Arabidopsis thaliana LOG2, Probable E3 ubiquitin-protein ligase LOG2 [Q9S752]

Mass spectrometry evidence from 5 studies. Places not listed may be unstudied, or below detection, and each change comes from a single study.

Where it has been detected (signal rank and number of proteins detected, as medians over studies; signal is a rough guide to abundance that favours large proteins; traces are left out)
* seedling — no. 3500 of 6800 (1 study)
* seed — no. 5000 of 7800 (1 study)

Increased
* Arabidopsis thaliana Col-0 plants; nitrogen starvation vs control with nitrogen: 1.7-fold (n=4)
* Arabidopsis thaliana plants; nitrogen starvation vs control with nitrogen, in atg5 knockout: 4.2-fold (n=4)
* Arabidopsis thaliana plants; nitrogen starvation vs control with nitrogen, in atg8 nine-gene mutant: 150-fold (n=4)

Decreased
* seeds of Arabidopsis thaliana accession Col-0; imbibed (48 h) vs freshly harvested seeds, polysomal fraction: 2.9-fold (n=3)

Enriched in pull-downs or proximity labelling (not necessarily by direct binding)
* streptavidin pull-downs from roots of Arabidopsis thaliana seedlings fed biotin; CASP1-TurboID vs cytosolic TurboID: 9.1-fold (n=3)